## LMBRD2 – LMBR1 domain containing 2, Canis lupus

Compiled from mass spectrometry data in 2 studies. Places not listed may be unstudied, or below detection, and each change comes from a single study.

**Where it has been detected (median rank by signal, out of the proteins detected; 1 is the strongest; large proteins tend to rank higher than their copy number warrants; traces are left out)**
endothelial colony-forming cells: #3900 of 7200 (1 study)

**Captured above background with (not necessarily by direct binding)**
anti-GFP pull-downs from MDCK-C7 cells expressing tagged human claudins or GFP | claudin 1 pull-down vs GFP alone | quantified only in Claudin 1 (n=4)
anti-GFP pull-downs from MDCK-C7 cells expressing tagged human claudins or GFP | claudin 15 pull-down vs GFP alone | 2.5-fold (n=4)
anti-GFP pull-downs from MDCK-C7 cells expressing tagged human claudins or GFP | claudin 24 pull-down vs GFP alone | quantified only in Claudin 24 (n=4)
anti-GFP pull-downs from MDCK-C7 cells expressing tagged human claudins or GFP | claudin 5 pull-down vs GFP alone | 2.4-fold (n=4)